## SPBC530.08 Uncharacterized transcriptional regulatory protein C530.08, Schizosaccharomyces pombe

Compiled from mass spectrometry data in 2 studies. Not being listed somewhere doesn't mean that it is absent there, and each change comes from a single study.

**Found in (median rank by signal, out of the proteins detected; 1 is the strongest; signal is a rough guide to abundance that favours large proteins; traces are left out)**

- cultured cells	no. 2100 of 3600 (1 study)

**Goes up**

- Schizosaccharomyces pombe whole-cell lysates | phosphate-free medium for 12 h vs before starvation | 1.3-fold
- Schizosaccharomyces pombe whole-cell lysates | phosphate-free medium for 24 h vs before starvation | 1.5-fold